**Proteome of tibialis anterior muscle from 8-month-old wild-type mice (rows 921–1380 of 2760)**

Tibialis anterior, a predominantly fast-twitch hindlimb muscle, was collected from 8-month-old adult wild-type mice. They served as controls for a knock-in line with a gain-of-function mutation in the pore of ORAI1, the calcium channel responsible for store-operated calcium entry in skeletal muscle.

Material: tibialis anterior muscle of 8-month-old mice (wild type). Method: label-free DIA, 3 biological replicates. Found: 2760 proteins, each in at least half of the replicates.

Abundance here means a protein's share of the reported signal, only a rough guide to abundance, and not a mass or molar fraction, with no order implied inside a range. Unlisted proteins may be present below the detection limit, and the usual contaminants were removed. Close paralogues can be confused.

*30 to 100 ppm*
Gene name,Protein
Aars1,"Alanine--tRNA ligase, cytoplasmic"
Abcb7,"Iron-sulfur clusters transporter ABCB7, mitochondrial"
Abcc9,ATP-binding cassette sub-family C member 9
Abce1,ATP-binding cassette sub-family E member 1
Abhd11,sn-1-specific diacylglycerol lipase ABHD11
Adk,Adenosine kinase
Agpat1,1-acyl-sn-glycerol-3-phosphate acyltransferase alpha
Ak2,"Adenylate kinase 2, mitochondrial"
Ak3,"GTP:AMP phosphotransferase AK3, mitochondrial"
Anp32a,Acidic leucine-rich nuclear phosphoprotein 32 family member A
Ap2m1,AP-2 complex subunit mu
Apip,Methylthioribulose-1-phosphate dehydratase
Arih2,E3 ubiquitin-protein ligase ARIH2
Asph,Aspartyl/asparaginyl beta-hydroxylase
Atad3a,ATPase family AAA domain-containing protein 3A
Atp1a1,Sodium/potassium-transporting ATPase subunit alpha-1
Bckdhb,"2-oxoisovalerate dehydrogenase subunit beta, mitochondrial"
Bpnt2,"Golgi-resident adenosine 3',5'-bisphosphate 3'-phosphatase"
Cacng6,Voltage-dependent calcium channel gamma-6 subunit
Capn2,Calpain-2 catalytic subunit
Capza1,F-actin-capping protein subunit alpha-1
Cav2,Caveolin-2
Cbr2,Carbonyl reductase [NADPH] 2
Cbr4,3-oxoacyl-[acyl-carrier-protein] reductase
Cdv3,Protein CDV3
Cisd2,CDGSH iron-sulfur domain-containing protein 2
Ckb,Creatine kinase B-type
Cltb,Clathrin light chain B
Cma1,Chymase
Cnpy2,Protein canopy homolog 2
Cops6,COP9 signalosome complex subunit 6
Cops7a,COP9 signalosome complex subunit 7a
Cox20,"Cytochrome c oxidase assembly protein COX20, mitochondrial"
Csrp3,Cysteine and glycine-rich protein 3
Cst3,Cystatin-C
Dctn2,Dynactin subunit 2
Dhrs4,Dehydrogenase/reductase SDR family member 4
Dnajc11,DnaJ homolog subfamily C member 11
Dpysl2,Dihydropyrimidinase-related protein 2
Dstn,Destrin
Dusp23,Dual specificity protein phosphatase 23
Echdc2,"Enoyl-CoA hydratase domain-containing protein 2, mitochondrial"
Ecsit,"Evolutionarily conserved signaling intermediate in Toll pathway, mitochondrial"
Eif3b,Eukaryotic translation initiation factor 3 subunit B
Eml1,Echinoderm microtubule-associated protein-like 1
Ephx2,Bifunctional epoxide hydrolase 2
Fn3k,Fructosamine-3-kinase
Fxr1,RNA-binding protein FXR1
Glod4,Glyoxalase domain-containing protein 4
Glrx,Glutaredoxin-1
Glul,Glutamine synthetase
Gnas,Guanine nucleotide-binding protein G(s) subunit alpha isoforms XLas
Gpc1,Glypican-1
Gps1,COP9 signalosome complex subunit 1
Gpt2,Alanine aminotransferase 2
Grpel1,"GrpE protein homolog 1, mitochondrial"
Gstm4,Glutathione S-transferase Mu 4
Hars1,"Histidine--tRNA ligase, cytoplasmic"
Hmgcl,"Hydroxymethylglutaryl-CoA lyase, mitochondrial"
Hnrnpa1,Heterogeneous nuclear ribonucleoprotein A1
Hsd17b4,Peroxisomal multifunctional enzyme type 2
Hsp90aa1,Heat shock protein HSP 90-alpha
Hspa1b/Hspa1a,Heat shock 70 kDa protein 1B
Hspa1l/Hspa1b/Hspa1a,Heat shock 70 kDa protein 1-like
Hspb3,Heat shock protein beta-3
Iars1,"Isoleucine--tRNA ligase, cytoplasmic"
Idh1,Isocitrate dehydrogenase [NADP] cytoplasmic
Ighm,Immunoglobulin heavy constant mu
Isoc1,Isochorismatase domain-containing protein 1
Itga7,Integrin alpha-7
Itgb1,Integrin beta-1
Itpa,Inosine triphosphate pyrophosphatase
Kcnj11,ATP-sensitive inward rectifier potassium channel 11
Kng1,Kininogen-1
Kpna3,Importin subunit alpha-4
Kyat1,Kynurenine--oxoglutarate transaminase 1
Lancl1,Glutathione S-transferase LANCL1
Lman1,Protein ERGIC-53
Lnpk,Endoplasmic reticulum junction formation protein lunapark
Mapk1,Mitogen-activated protein kinase 1
Mapk14,Mitogen-activated protein kinase 14
Mat2a,S-adenosylmethionine synthase isoform type-2
Mcts1,Malignant T-cell-amplified sequence 1
Mlec,Malectin
Mospd1,Motile sperm domain-containing protein 1
Msra,Mitochondrial peptide methionine sulfoxide reductase
Mtap,S-methyl-5'-thioadenosine phosphorylase
Mug1,Murinoglobulin-1
Mustn1,Musculoskeletal embryonic nuclear protein 1
Myh10/Myh9,Myosin-10
Myl12b/Myl9,Myosin regulatory light chain 12B
Myo1c,Unconventional myosin-Ic
Myom3,Myomesin-3
Nap1l4,Nucleosome assembly protein 1-like 4
Napa,Alpha-soluble NSF attachment protein
Ncl,Nucleolin
Nexn,Nexilin
Nid2,Nidogen-2
Nploc4,Nuclear protein localization protein 4 homolog
Nqo1,NAD(P)H dehydrogenase [quinone] 1
Nt5c3a,Cytosolic 5'-nucleotidase 3A
Ociad1,OCIA domain-containing protein 1
Ociad2,OCIA domain-containing protein 2
Opa1,"Dynamin-like GTPase OPA1, mitochondrial"
Oplah,5-oxoprolinase
Pcyox1,Prenylcysteine oxidase 1
Pdcd6ip,Programmed cell death 6-interacting protein
Pdp1,"[Pyruvate dehydrogenase [acetyl-transferring]]-phosphatase 1, mitochondrial"
Pgls,6-phosphogluconolactonase
Pgm5,Phosphoglucomutase-like protein 5
Pmm2,Phosphomannomutase 2
Pmpcb,Mitochondrial-processing peptidase subunit beta
Ppif,"Peptidyl-prolyl cis-trans isomerase F, mitochondrial"
Ppp1r7,Protein phosphatase 1 regulatory subunit 7
Ppp3cb,Serine/threonine-protein phosphatase 2B catalytic subunit beta isoform
Psma2,Proteasome subunit alpha type-2
Psma5,Proteasome subunit alpha type-5
Psmb3,Proteasome subunit beta type-3
Psmb4,Proteasome subunit beta type-4
Psmb6,Proteasome subunit beta type-6
Psmc5,26S proteasome regulatory subunit 8
Psmd13,26S proteasome non-ATPase regulatory subunit 13
Psmd14,26S proteasome non-ATPase regulatory subunit 14
Psmd3,26S proteasome non-ATPase regulatory subunit 3
Psmd4,26S proteasome non-ATPase regulatory subunit 4
Psmd6,26S proteasome non-ATPase regulatory subunit 6
Psmd7,26S proteasome non-ATPase regulatory subunit 7
Ptges2,Prostaglandin E synthase 2
Ptges3l,Putative protein PTGES3L
Ptgr3,Prostaglandin reductase-3
Pura,Transcriptional activator protein Pur-alpha
Q8VE95,UPF0598 protein C8orf82 homolog
QNG1,Queuosine 5'-phosphate N-glycosylase/hydrolase
Rab5a,Ras-related protein Rab-5A
Rad23b,UV excision repair protein RAD23 homolog B
Rcsd1,CapZ-interacting protein
Rida,2-iminobutanoate/2-iminopropanoate deaminase
Rnf123,E3 ubiquitin-protein ligase RNF123
Rpia,Ribose-5-phosphate isomerase
Rpl24,Large ribosomal subunit protein eL24
Rpl3,Large ribosomal subunit protein uL3
Rpl38,Large ribosomal subunit protein eL38
Rpn2,Dolichyl-diphosphooligosaccharide--protein glycosyltransferase subunit 2
Sacm1l,Phosphatidylinositol-3-phosphatase SAC1
Scrn2,Secernin-2
Sec22b,Vesicle-trafficking protein SEC22b
Sfxn3,Sideroflexin-3
Sgcb,Beta-sarcoglycan
Sh3kbp1,SH3 domain-containing kinase-binding protein 1
Slc4a1,Band 3 anion transport protein
Snx3,Sorting nexin-3
Ssbp1,"Single-stranded DNA-binding protein, mitochondrial"
Ssr1,Translocon-associated protein subunit alpha
Sugt1,Protein SGT1 homolog
Syncrip,Heterogeneous nuclear ribonucleoprotein Q
Syne1,Nesprin-1
Tardbp,TAR DNA-binding protein 43
Tbrg4,FAST kinase domain-containing protein 4
Tgfbi,Transforming growth factor-beta-induced protein ig-h3
Timm50,Mitochondrial import inner membrane translocase subunit TIM50
Tkt,Transketolase
Tmco1,Calcium load-activated calcium channel
Tmem167a,Protein kish-A
Tnxb,Tenascin XB
Tomm40,Mitochondrial import receptor subunit TOM40 homolog
Tpd52l2,Tumor protein D54
Tpp2,Tripeptidyl-peptidase 2
Tsfm,"Elongation factor Ts, mitochondrial"
Tst,Thiosulfate sulfurtransferase
Twf2,Twinfilin-2
Txndc17,Thioredoxin domain-containing protein 17
Txndc5,Thioredoxin domain-containing protein 5
Ubac1,Ubiquitin-associated domain-containing protein 1
Ubxn1,UBX domain-containing protein 1
Uchl3,Ubiquitin carboxyl-terminal hydrolase isozyme L3
Ucp3,Putative mitochondrial transporter UCP3
Vars1,Valine--tRNA ligase
Vps26a,Vacuolar protein sorting-associated protein 26A
Vwa5a,von Willebrand factor A domain-containing protein 5A
Vwa8,von Willebrand factor A domain-containing protein 8
Xdh,Xanthine dehydrogenase/oxidase
Xirp1,Xin actin-binding repeat-containing protein 1
Ybx1/Ybx3,Y-box-binding protein 1
Ywhah,14-3-3 protein eta

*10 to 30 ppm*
Symbol,Protein
Aarsd1,Alanyl-tRNA editing protein Aarsd1
Abcb8,Mitochondrial potassium channel ATP-binding subunit
Abhd16a,Phosphatidylserine lipase ABHD16A
Acacb,Acetyl-CoA carboxylase 2
Acot9,"Acyl-coenzyme A thioesterase 9, mitochondrial"
Actn4,Alpha-actinin-4
Actr1b,Beta-centractin
Actr3,Actin-related protein 3
Adprh,ADP-ribosylhydrolase ARH1
Afg3l2,Mitochondrial inner membrane m-AAA protease component AFG3L2
Agpat3,1-acyl-sn-glycerol-3-phosphate acyltransferase gamma
Akr1a1,Aldo-keto reductase family 1 member A1
Alad,Delta-aminolevulinic acid dehydratase
Aldh5a1,"Succinate-semialdehyde dehydrogenase, mitochondrial"
Amd2/Amd1,S-adenosylmethionine decarboxylase proenzyme 2
Ank3,Ankyrin-3
Anp32b,Acidic leucine-rich nuclear phosphoprotein 32 family member B
Anxa3,Annexin A3
Anxa4,Annexin A4
Ap1b1/Ap2b1,AP-1 complex subunit beta-1
Ap2a1,AP-2 complex subunit alpha-1
Ap2s1,AP-2 complex subunit sigma
Apmap,Adipocyte plasma membrane-associated protein
Apoh,Beta-2-glycoprotein 1
Arpc3,Actin-related protein 2/3 complex subunit 3
As3mt,Arsenite methyltransferase
Atp1b3,Sodium/potassium-transporting ATPase subunit beta-3
Atp6v1a,V-type proton ATPase catalytic subunit A
Atpaf1,ATP synthase mitochondrial F1 complex assembly factor 1
Bag2,BAG family molecular chaperone regulator 2
Banf1,Barrier-to-autointegration factor
Blvra,Biliverdin reductase A
Bola1,BolA-like protein 1
Bpnt1,"3'(2'),5'-bisphosphate nucleotidase 1"
Bzw2,eIF5-mimic protein 1
Camk2d,Calcium/calmodulin-dependent protein kinase type II subunit delta
Capg,Macrophage-capping protein
Cars1,"Cysteine--tRNA ligase, cytoplasmic"
Cast,Calpastatin
Cat,Catalase
Ccdc43,Coiled-coil domain-containing protein 43
Cdc37,Hsp90 co-chaperone Cdc37
Cenpv,Centromere protein V
Clip1,CAP-Gly domain-containing linker protein 1
Clpp,"ATP-dependent Clp protease proteolytic subunit, mitochondrial"
Clu,Clusterin
Cnbp,CCHC-type zinc finger nucleic acid binding protein
Cobl,Protein cordon-bleu
Cops2,COP9 signalosome complex subunit 2
Cops3,COP9 signalosome complex subunit 3
Cops8,COP9 signalosome complex subunit 8
Cp,Ceruloplasmin
Cpped1,Serine/threonine-protein phosphatase CPPED1
Crot,Peroxisomal carnitine O-octanoyltransferase
Cryz,Quinone oxidoreductase
Ctbp1,C-terminal-binding protein 1
Cul2,Cullin-2
Cul4a,Cullin-4A
Cutc,Copper homeostasis protein cutC homolog
Cyb5b,Cytochrome b5 type B
Cyrib,CYFIP-related Rac1 interactor B
Cyth1,Cytohesin-1
Czib,CXXC motif containing zinc binding protein
Dad1,Dolichyl-diphosphooligosaccharide--protein glycosyltransferase subunit DAD1
Dcun1d2,DCN1-like protein 2
Ddx1,ATP-dependent RNA helicase DDX1
Ddx6,Probable ATP-dependent RNA helicase DDX6
Dhrs11,Dehydrogenase/reductase SDR family member 11
Dnaja4,DnaJ homolog subfamily A member 4
Dnajb4,DnaJ homolog subfamily B member 4
Dpp3,Dipeptidyl peptidase 3
Eci2,Enoyl-CoA delta isomerase 2
Ehd1,EH domain-containing protein 1
Eif1,Eukaryotic translation initiation factor 1
Eif3c,Eukaryotic translation initiation factor 3 subunit C
Eif3e,Eukaryotic translation initiation factor 3 subunit E
Eif3f,Eukaryotic translation initiation factor 3 subunit F
Eif4a1,Eukaryotic initiation factor 4A-I
Eif4b,Eukaryotic translation initiation factor 4B
Eif4e,Eukaryotic translation initiation factor 4E
Eif4g2,Eukaryotic translation initiation factor 4 gamma 2
Eif6,Eukaryotic translation initiation factor 6
Elavl1,ELAV-like protein 1
Emc1,ER membrane protein complex subunit 1
Emc2,ER membrane protein complex subunit 2
Emc4,ER membrane protein complex subunit 4
Eml2,Echinoderm microtubule-associated protein-like 2
Eri3,ERI1 exoribonuclease 3
Erp44,Endoplasmic reticulum resident protein 44
Esyt1,Extended synaptotagmin-1
Etf1,Eukaryotic peptide chain release factor subunit 1
F13a1,Coagulation factor XIII A chain
Fahd1,"Oxaloacetate tautomerase FAHD1, mitochondrial"
Farsa,Phenylalanine--tRNA ligase alpha subunit
Farsb,Phenylalanine--tRNA ligase beta subunit
Fbl,rRNA 2'-O-methyltransferase fibrillarin
Fermt2,Fermitin family homolog 2
Fhod1,FH1/FH2 domain-containing protein 1
Fitm2,Acyl-coenzyme A diphosphatase FITM2
Fkbp4,Peptidyl-prolyl cis-trans isomerase FKBP4
Fn1,Fibronectin
Fsd2,Fibronectin type III and SPRY domain-containing protein 2
G3bp1,Ras GTPase-activating protein-binding protein 1
Gaa,Lysosomal alpha-glucosidase
Gc,Vitamin D-binding protein
Gfm1,"Elongation factor G, mitochondrial"
Ghitm,Growth hormone-inducible transmembrane protein
Gna11,Guanine nucleotide-binding protein subunit alpha-11
Gphn,Gephyrin
Grb2,Growth factor receptor-bound protein 2
Gspt1,Eukaryotic peptide chain release factor GTP-binding subunit ERF3A
Gstz1,Maleylacetoacetate isomerase
H1-5,Histone H1.5
Hdgf,Hepatoma-derived growth factor
Hdhd5,Haloacid dehalogenase-like hydrolase domain-containing 5
Hif1an,Hypoxia-inducible factor 1-alpha inhibitor
Hint3,Adenosine 5'-monophosphoramidase HINT3
Hnrnpdl,Heterogeneous nuclear ribonucleoprotein D-like
Hnrnph1/Hnrnph2,Heterogeneous nuclear ribonucleoprotein H
Hnrnph2,Heterogeneous nuclear ribonucleoprotein H2
Hsdl2,Hydroxysteroid dehydrogenase-like protein 2
Hsph1,Heat shock protein 105 kDa
Hyou1,Hypoxia up-regulated protein 1
Igkv10-96,Immunoglobulin kappa variable 10-96
Ilk,Scaffold protein ILK
Impdh2,Inosine-5'-monophosphate dehydrogenase 2
Inmt,Indolethylamine N-methyltransferase
Ipo7,Importin-7
Isoc2a,Isochorismatase domain-containing protein 2A
Itih1,Inter-alpha-trypsin inhibitor heavy chain H1
Jagn1,Protein jagunal homolog 1
Kcna7,Potassium voltage-gated channel subfamily A member 7
Kera,Keratocan
Kif5b,Kinesin-1 heavy chain
Kpna4,Importin subunit alpha-3
Lactb,"Serine beta-lactamase-like protein LACTB, mitochondrial"
Lamp1,Lysosome-associated membrane glycoprotein 1
Lars1,"Leucine--tRNA ligase, cytoplasmic"
Lasp1,LIM and SH3 domain protein 1
Lrrc20,Leucine-rich repeat-containing protein 20
Lrrc59,Leucine-rich repeat-containing protein 59
Ltf,Lactotransferrin
Lypla2,Acyl-protein thioesterase 2
Magt1,Dolichyl-diphosphooligosaccharide--protein glycosyltransferase subunit MAGT1
Man2a2,Alpha-mannosidase 2x
Maoa,Amine oxidase [flavin-containing] A
Map2k1,Dual specificity mitogen-activated protein kinase kinase 1
Map2k3,Dual specificity mitogen-activated protein kinase kinase 3
Mapre3,Microtubule-associated protein RP/EB family member 3
Mapt,Microtubule-associated protein tau
Mars1,"Methionine--tRNA ligase, cytoplasmic"
Mbnl1,Muscleblind-like protein 1
Me3,"NADP-dependent malic enzyme, mitochondrial"
Mecr,"Enoyl-[acyl-carrier-protein] reductase, mitochondrial"
Metap1,Methionine aminopeptidase 1
Mettl7a1,Methyltransferase-like 7A1
Mlip,Muscular LMNA-interacting protein
Mmut,"Methylmalonyl-CoA mutase, mitochondrial"
Mri1,Methylthioribose-1-phosphate isomerase
Mrpl12,Large ribosomal subunit protein bL12m
Msi2,RNA-binding protein Musashi homolog 2
Mtdh,Protein LYRIC
Mtm1,Myotubularin
Mtx2,Metaxin-2
Mup18/Mup6/Mup11/…,Major urinary protein 18
Myl6b,Myosin light chain 6B
Myoc,Myocilin
Nceh1,Neutral cholesterol ester hydrolase 1
Nedd4,E3 ubiquitin-protein ligase NEDD4
Nedd8,Ubiquitin-like protein NEDD8
Nefm,Neurofilament medium polypeptide
Nek7,Serine/threonine-protein kinase Nek7
Nmnat3,Nicotinamide/nicotinic acid mononucleotide adenylyltransferase 3
Npepl1,Probable aminopeptidase NPEPL1
Nras/Hras,GTPase NRas
Nt5c1a,Cytosolic 5'-nucleotidase 1A
Nudt2,Bis(5'-nucleosyl)-tetraphosphatase [asymmetrical]
Nudt3,Diphosphoinositol polyphosphate phosphohydrolase 1
Orm1,Alpha-1-acid glycoprotein 1
Osbp,Oxysterol-binding protein 1
Pa2g4,Proliferation-associated protein 2G4
Pank4,4'-phosphopantetheine phosphatase
Pdap1,28 kDa heat- and acid-stable phosphoprotein
Pdcd5,Programmed cell death protein 5
Pdk1,"[Pyruvate dehydrogenase (acetyl-transferring)] kinase isozyme 1, mitochondrial"
Pepd,Xaa-Pro dipeptidase
Pfdn1,Prefoldin subunit 1
Pfdn2,Prefoldin subunit 2
Pfkfb1,"6-phosphofructo-2-kinase/fructose-2,6-bisphosphatase 1"
Pgd,"6-phosphogluconate dehydrogenase, decarboxylating"
Phospho1,Phosphoethanolamine/phosphocholine phosphatase
Phykpl,5-phosphohydroxy-L-lysine phospho-lyase
Plaa,Phospholipase A-2-activating protein
Plg,Plasminogen
Plin3,Perilipin-3
Pmpca,Mitochondrial-processing peptidase subunit alpha
Pnp,Purine nucleoside phosphorylase
Postn,Periostin
Ppid,Peptidyl-prolyl cis-trans isomerase D
Ppm1b,Protein phosphatase 1B
Ppp1r12b,Protein phosphatase 1 regulatory subunit 12B
Pptc7,Protein phosphatase PTC7 homolog
Prg2,Bone marrow proteoglycan
Prkcq,Protein kinase C theta type
Prpf19,Pre-mRNA-processing factor 19
Prune1,Exopolyphosphatase PRUNE1
Prx,Periaxin
Psmd8,26S proteasome non-ATPase regulatory subunit 8
Psme1,Proteasome activator complex subunit 1
Pter,N-acetyltaurine hydrolase
Qars1,Glutamine--tRNA ligase
Rab14,Ras-related protein Rab-14
Rab21,Ras-related protein Rab-21
Rab6a,Ras-related protein Rab-6A
Rabggta,Geranylgeranyl transferase type-2 subunit alpha
Rbm3,RNA-binding protein 3
Rnpep,Aminopeptidase B
Rpl21,Large ribosomal subunit protein eL21
Rpl35a,Large ribosomal subunit protein eL33
Rpl9,Large ribosomal subunit protein uL6
Rps29,Small ribosomal subunit protein uS14
Rras,Ras-related protein R-Ras
Rtcb,RNA-splicing ligase RtcB homolog
RTRAF,"RNA transcription, translation and transport factor protein"
Sars2,"Serine--tRNA ligase, mitochondrial"
Scarb2,Lysosome membrane protein 2
Scn4b,Sodium channel regulatory subunit beta-4
Scp2,Sterol carrier protein 2
Septin7,Septin-7
Setd7,Histone-lysine N-methyltransferase SETD7
Sirt2,NAD-dependent protein deacetylase sirtuin-2
Slc27a1,Long-chain fatty acid transport protein 1
Slc44a2,Choline transporter-like protein 2
Slmap,Sarcolemmal membrane-associated protein
Snd1,Staphylococcal nuclease domain-containing protein 1
Snrpb/Snrpn,Small nuclear ribonucleoprotein-associated protein B
Spryd4,SPRY domain-containing protein 4
Sptan1,"Spectrin alpha chain, non-erythrocytic 1"
Sptbn1,"Spectrin beta chain, non-erythrocytic 1"
Srprb,Signal recognition particle receptor subunit beta
St13,Hsc70-interacting protein
Stat5b,Signal transducer and activator of transcription 5B
Stoml2,"Stomatin-like protein 2, mitochondrial"
Strap,Serine-threonine kinase receptor-associated protein
Sumo2,Small ubiquitin-related modifier 2
Sun2,SUN domain-containing protein 2
Svil,Supervillin
Tapt1,Transmembrane anterior posterior transformation protein 1
Tars1,"Threonine--tRNA ligase 1, cytoplasmic"
Tfg,TFG protein
Tha1,L-threonine aldolase
Thnsl2,Threonine synthase-like 2
Tinagl1,Tubulointerstitial nephritis antigen-like
Tln2,Talin-2
Tmed5,Transmembrane emp24 domain-containing protein 5
Tmem126a,Transmembrane protein 126A
Tmpo,"Lamina-associated polypeptide 2, isoforms alpha/zeta"
Tns1,Tensin-1
Tollip,Toll-interacting protein
Tom1,Target of Myb1 membrane trafficking protein
Tomm70,Mitochondrial import receptor subunit TOM70
Tor1aip1,Torsin-1A-interacting protein 1
Tpm3,Tropomyosin alpha-3 chain
Tpm4,Tropomyosin alpha-4 chain
Tpp1,Tripeptidyl-peptidase 1
Trim63/Trim54,E3 ubiquitin-protein ligase TRIM63
Trip10,Cdc42-interacting protein 4
Ubl5,Ubiquitin-like protein 5
Ufc1,Ubiquitin-fold modifier-conjugating enzyme 1
Ufd1,Ubiquitin recognition factor in ER-associated degradation protein 1
Ufm1,Ubiquitin-fold modifier 1
Uso1,General vesicular transport factor p115
Vat1,Synaptic vesicle membrane protein VAT-1 homolog
Vkorc1l1,Vitamin K epoxide reductase complex subunit 1-like protein 1
Vps25,Vacuolar protein-sorting-associated protein 25
Ywhaq,14-3-3 protein theta